# NPEPPS, Aminopeptidase, Oryctolagus cuniculus

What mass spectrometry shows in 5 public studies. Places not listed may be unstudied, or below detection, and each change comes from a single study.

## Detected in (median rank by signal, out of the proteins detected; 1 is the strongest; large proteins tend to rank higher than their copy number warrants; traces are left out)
* heart left ventricle  #180 of 4300 (1 study)
* seminal plasma  #200 of 460 (1 study)
* liver (Oryctolagus cuniculus with Rabbit haemorrhagic disease virus)  #590 of 1200 (1 study)
* liver  #550 of 970 (2 studies)

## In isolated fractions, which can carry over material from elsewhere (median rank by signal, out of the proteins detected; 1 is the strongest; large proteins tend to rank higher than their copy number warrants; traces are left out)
* brain, extracellular vesicles  #89 of 1600 (1 study)